## APT2 (Adenine phosphoribosyltransferase 2), Saccharomyces cerevisiae

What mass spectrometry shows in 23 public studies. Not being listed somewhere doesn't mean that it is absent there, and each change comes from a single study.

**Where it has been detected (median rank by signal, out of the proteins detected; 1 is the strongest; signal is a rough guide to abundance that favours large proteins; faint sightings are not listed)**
cultured cells	no. 2200 of 3900 (20 studies, middle half 1600 to 2400)

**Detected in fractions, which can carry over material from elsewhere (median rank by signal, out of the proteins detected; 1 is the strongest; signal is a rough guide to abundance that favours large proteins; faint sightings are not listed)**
cultured cells, cytosol	no. 720 of 2600 (1 study)

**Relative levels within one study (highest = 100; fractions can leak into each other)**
fractions of cultured cells: cytosol 100, 1,000 g pellet 27, 12,000 g pellet 26, 3,000 g pellet 25, down to 78,000 g pellet 7

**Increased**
Saccharomyces cerevisiae cells | 42 °C for 60 min vs 25 °C, Hsf1-depleted Msn2/4-deleted cells | 3.1x (n=3)
clarified lysate of Saccharomyces cerevisiae BY4742 cells from log-phase culture | desiccated and rehydrated soluble fraction vs total lysate | 1.9x (n=3)
whole cells of Saccharomyces cerevisiae strain BY4741 | oleate vs glucose as carbon source | 2x (n=4)

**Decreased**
wild-type Saccharomyces cerevisiae cells grown in SCD medium | tunicamycin (4 h) vs untreated | 2.9x (n=4)
wild-type Saccharomyces cerevisiae cells grown in SCD medium | tunicamycin (4 h) vs untreated, in rpn4 deletion cells | 1.7x (n=4)
whole-cell homogenate of Saccharomyces cerevisiae (strain SSY122) cells grown in SCD medium | 2 ug/ml tunicamycin (3 h) vs untreated | 2x (n=3)

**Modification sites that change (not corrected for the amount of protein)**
S2 phosphorylation (P36973): Saccharomyces cerevisiae wild-type cells grown in synthetic dextrose complete medium | nitrogen starvation vs exponential growth, wild type | 1.7x lower (n=6)